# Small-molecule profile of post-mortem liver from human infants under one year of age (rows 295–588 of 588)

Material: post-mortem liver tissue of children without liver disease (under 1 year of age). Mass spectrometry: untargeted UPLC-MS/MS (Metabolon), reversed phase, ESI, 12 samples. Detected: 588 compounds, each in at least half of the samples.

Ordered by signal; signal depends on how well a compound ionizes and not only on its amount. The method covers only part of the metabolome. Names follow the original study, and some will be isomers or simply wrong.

| rank | metabolite |
| --- | --- |
| 295 | 3-Hydroxybutyric acid |
| 296 | PS 16:0_18:1 |
| 297 | Oxalic acid |
| 298 | 5-KETE |
| 299 | LPG 18:1 (tentative) |
| 300 | SM 38:2;O2 (tentative) |
| 301 | Ribitol |
| 302 | 2-Hydroxystearic acid |
| 303 | LPS 18:1 |
| 304 | 3-Methyl-2-oxopentanoic acid |
| 305 | Nicotinic acid riboside |
| 306 | Histamine |
| 307 | N-Acetylaspartic acid |
| 308 | Ethylmalonic acid |
| 309 | CAR 3:0;DC |
| 310 | Isovalerylcarnitine |
| 311 | PE P-18:0/18:2 (tentative) |
| 312 | Ribose |
| 313 | Nicotinic acid |
| 314 | Isocitric acid |
| 315 | AMP |
| 316 | Kynurenic acid |
| 317 | N-Acetylalanine |
| 318 | 1-Pyrroline-5-carboxylic acid |
| 319 | 4-Guanidinobutanoic acid |
| 320 | 3-Methylhistidine |
| 321 | gamma-Glutamylphenylalanine |
| 322 | Acetaminophen |
| 323 | Butyrylglycine |
| 324 | Palmitoylcholine |
| 325 | 4-Hydroxybutyric acid |
| 326 | Homocitrulline |
| 327 | Sulfate (tentative) |
| 328 | LPC 16:0 (tentative) |
| 329 | PC P-16:0/18:1 (tentative) |
| 330 | Valylglycine |
| 331 | 3'-AMP |
| 332 | N-Acetylthreonine |
| 333 | N-Acetylneuraminic acid |
| 334 | beta-Guanidinopropionic acid |
| 335 | MG 20:3 |
| 336 | Glycylvaline |
| 337 | Imidazoleacetic acid |
| 338 | N6-Carbamoylthreonyladenosine |
| 339 | LPI 18:2 (tentative) |
| 340 | 17-Methylstearic acid |
| 341 | Azelaic acid |
| 342 | 7-Hydroxycholesterol |
| 343 | 2-Piperidinone |
| 344 | Pyridoxamine 5'-phosphate |
| 345 | Methyl glucopyranoside |
| 346 | LPC 16:1 (tentative) |
| 347 | cis-Urocanic acid |
| 348 | Suberoylcarnitine |
| 349 | Thymine |
| 350 | Leucylglutamine (tentative) |
| 351 | PE P-16:0/18:2 (tentative) |
| 352 | Dehydroascorbic acid |
| 353 | 6-Oxopiperidine-2-carboxylic acid |
| 354 | Tyrosylglycine |
| 355 | N-Acetylarginine |
| 356 | Pelargonic acid |
| 357 | Fructose |
| 358 | N-Acetylglucosaminylasparagine |
| 359 | gamma-Tocopherol or beta-Tocopherol |
| 360 | N-Acetylglutamine |
| 361 | 1-Methylhistamine |
| 362 | PG 18:1_18:1 |
| 363 | Homoarginine |
| 364 | Imidazolepropionic acid |
| 365 | N-Acetyl-1-methylhistidine (tentative) |
| 366 | Arachidonoyl ethanolamide |
| 367 | Lys-Leu |
| 368 | 1,5-Anhydroglucitol |
| 369 | Carnosine |
| 370 | 4-Hydroxyglutamic acid |
| 371 | S-Adenosylhomocysteine |
| 372 | CAR 5:1 |
| 373 | CAR 4:0 |
| 374 | Orotic acid |
| 375 | gamma-Glutamyl-2-aminobutyric acid |
| 376 | Trimethylamine N-oxide |
| 377 | N-Acetylputrescine |
| 378 | Adipic acid |
| 379 | 3-Methyl-2-oxobutanoic acid |
| 380 | N-Acetyl-D-mannosamine 6-phosphate |
| 381 | N-Methylproline |
| 382 | Glutaric acid |
| 383 | gamma-Glutamylthreonine (tentative) |
| 384 | 6-Phosphogluconic acid |
| 385 | NMN |
| 386 | 3-Hydroxyisovaleric acid |
| 387 | Histidylalanine |
| 388 | PG 16:0_18:1 |
| 389 | 2-Aminoheptanoic acid |
| 390 | Glycerophosphoinositol (tentative) |
| 391 | LPG 18:0 |
| 392 | PC P-16:0/18:2 (tentative) |
| 393 | LPS 16:0 (tentative) |
| 394 | PI 18:0/18:2 |
| 395 | Cholest-4-en-3-one |
| 396 | 5'-Methylthioadenosine |
| 397 | Oleamide |
| 398 | Acetylphosphate |
| 399 | Picolinic acid |
| 400 | Methionine sulfone |
| 401 | CAR 14:0 |
| 402 | Sucrose |
| 403 | Phe-Ala |
| 404 | 16-Hydroxypalmitic acid |
| 405 | N-Acetylasparagine |
| 406 | Cholic acid |
| 407 | Valylleucine |
| 408 | 3-Methoxytyrosine |
| 409 | S-Carboxymethylcysteine |
| 410 | N-alpha-Acetylornithine |
| 411 | N2-Methylguanosine |
| 412 | Carboxyethyl-GABA |
| 413 | Methylmalonylcarnitine |
| 414 | Xanthosine |
| 415 | Biliverdin |
| 416 | 2-Methylcitric acid or Homocitric acid |
| 417 | Suberic acid |
| 418 | Alanylleucine |
| 419 | N6-Carboxyethyllysine |
| 420 | Hydroxyisovaleroylcarnitine (tentative) |
| 421 | Cadaverine |
| 422 | N-Acetylcadaverine |
| 423 | Sedoheptulose 7-phosphate |
| 424 | 2-Methylbutyrylglycine |
| 425 | MG 22:6 |
| 426 | 2-Phosphoglyceric acid |
| 427 | Guanine |
| 428 | ADP-ribose |
| 429 | Glycoursodeoxycholic acid |
| 430 | N6-Carboxymethyllysine |
| 431 | PI 16:0/18:2 |
| 432 | Ascorbic acid |
| 433 | Homocysteine |
| 434 | gamma-Glutamylalanine |
| 435 | gamma-Glutamylglutamine |
| 436 | CMP |
| 437 | FAD |
| 438 | MG 18:3 |
| 439 | Cysteinesulfinic acid |
| 440 | 5-Methylcytosine |
| 441 | Dodecanedioic acid |
| 442 | 1-Methylguanosine |
| 443 | 2-Phenylglycine |
| 444 | Phosphoenolpyruvic acid |
| 445 | Taurocholic acid sulfate |
| 446 | Pregnenediol disulfate (tentative) |
| 447 | 5-Methyluridine |
| 448 | 2'-GMP (tentative) |
| 449 | Hexadecanedioic acid |
| 450 | N-Acetylglycine |
| 451 | Anserine |
| 452 | Diglycerol |
| 453 | 3-Hydroxyisobutyric acid |
| 454 | Phenylacetylglutamic acid |
| 455 | PS 18:0_18:1 |
| 456 | gamma-Glutamylmethionine |
| 457 | N-Acetylglutamic acid |
| 458 | 3-Hydroxydodecanoic acid |
| 459 | Spermine |
| 460 | Cytosine |
| 461 | Phenol sulfate |
| 462 | Tartaric acid |
| 463 | 3-(4-Hydroxyphenyl)lactic acid |
| 464 | LPE P-18:0 (tentative) |
| 465 | Dihydrobiopterin |
| 466 | Cytidine |
| 467 | 2-Hydroxyphenylacetic acid |
| 468 | O-Sulfotyrosine |
| 469 | Neopterin |
| 470 | Prolylglutamine |
| 471 | 3'-GMP |
| 472 | Biopterin |
| 473 | PI 16:0/20:4 (tentative) |
| 474 | Methylsuccinic acid |
| 475 | N-Acetylcysteine |
| 476 | Sebacic acid |
| 477 | Ethanolamine |
| 478 | Leucylglycine |
| 479 | gamma-Glutamylglutamic acid |
| 480 | Valylglutamine |
| 481 | Glutathione |
| 482 | Acetaminophen sulfate |
| 483 | Citric acid |
| 484 | gamma-Glutamyltyrosine |
| 485 | Tetradecanedioic acid |
| 486 | HexCer 18:1;O2/18:0 |
| 487 | Glucosamine 6-phosphate |
| 488 | LPE P-16:0 (tentative) |
| 489 | N-Acetylvaline |
| 490 | Undecanedioic acid |
| 491 | N6-Methyladenosine |
| 492 | 2'-Deoxyuridine |
| 493 | 2'-Deoxyinosine |
| 494 | Pyruvic acid |
| 495 | N-Acetylaspartylglutamic acid |
| 496 | Succinimide |
| 497 | Glycocholic acid sulfate (tentative) |
| 498 | 8-Hydroxyoctanoic acid |
| 499 | Maltopentaose |
| 500 | Ribulose or Xylulose |
| 501 | 3'-UMP |
| 502 | Benzoylcarnitine (tentative) |
| 503 | Chenodeoxycholic acid |
| 504 | Linoleamide |
| 505 | Glycylisoleucine |
| 506 | Glycochenodeoxycholic acid sulfate |
| 507 | S-Adenosylmethionine |
| 508 | Guanosine |
| 509 | Tauroursodeoxycholic acid |
| 510 | CAR 12:0 |
| 511 | Lactose |
| 512 | Cysteamine |
| 513 | 7-Methylguanine |
| 514 | N-Formylphenylalanine |
| 515 | Pregnenolone sulfate |
| 516 | Pregnane steroid monosulfate (tentative) |
| 517 | S-Sulfocysteine |
| 518 | MG 20:2 |
| 519 | N1,N12-Diacetylspermine |
| 520 | Pyridoxine |
| 521 | 2'-Deoxyadenosine 3'-monophosphate |
| 522 | IMP |
| 523 | Vanillylmandelic acid |
| 524 | Tricarballylic acid |
| 525 | N-Acetylmethionine |
| 526 | PG 16:0_18:2 |
| 527 | NAD+ |
| 528 | p-Cresol sulfate |
| 529 | Pterin |
| 530 | Glucose 6-phosphate |
| 531 | 2-Hydroxyisovaleric acid |
| 532 | N1-Acetylspermine |
| 533 | 4-Hydroxyhippuric acid |
| 534 | N-Acetylcitrulline |
| 535 | Methylguanidine |
| 536 | 3-Hydroxyoctanoic acid |
| 537 | 4-Acetamidobutanoic acid |
| 538 | N-Acetylphenylalanine |
| 539 | LPE P-18:1 (tentative) |
| 540 | Threonylphenylalanine |
| 541 | Dopamine sulfate |
| 542 | 2-Hydroxyadipic acid |
| 543 | N2,N5-Diacetylornithine |
| 544 | Tetrahydrocortisol |
| 545 | N-Acetylmethionine sulfoxide |
| 546 | Phenylpyruvic acid |
| 547 | N-Acetylleucine |
| 548 | N6-Acetyllysine |
| 549 | Quinolinic acid |
| 550 | Pimelic acid |
| 551 | Aconitic acid |
| 552 | Methylphosphate |
| 553 | 4-Androsten-3beta,17beta-diol monosulfate |
| 554 | Tryptophylglycine |
| 555 | N-Acetyltaurine |
| 556 | Glycohyocholic acid |
| 557 | Hexose bisphosphate |
| 558 | FMN |
| 559 | 4-Hydroxybenzoic acid |
| 560 | Indoleacetic acid |
| 561 | Deoxyguanosine |
| 562 | Valerylglycine |
| 563 | myo-Inositol diphosphate |
| 564 | 3-Methoxytyramine sulfate |
| 565 | PC P-16:0/16:1 (tentative) |
| 566 | Salicylic acid |
| 567 | Acetaminophen glucuronide |
| 568 | Pyridoxal 5'-phosphate |
| 569 | Fructose 6-phosphate |
| 570 | N-Acetylglucosamine 6-phosphate |
| 571 | Indole-3-carboxylic acid |
| 572 | Taurolithocholic acid 3-sulfate |
| 573 | Saccharopine |
| 574 | 2'-UMP (tentative) |
| 575 | Phosphopantetheine |
| 576 | N-Formylmethionine |
| 577 | Biotin |
| 578 | Orotidine |
| 579 | Homovanillic acid |
| 580 | CAR 8:0 |
| 581 | Glucuronic acid 1-phosphate (tentative) |
| 582 | 4-Androsten-3beta,17beta-diol disulfate |
| 583 | N-Acetyltyrosine |
| 584 | 21-Hydroxypregnenolone disulfate |
| 585 | Azelaoylcarnitine |
| 586 | Phenyllactic acid |
| 587 | Glycolithocholic acid sulfate (tentative) |
| 588 | dAMP |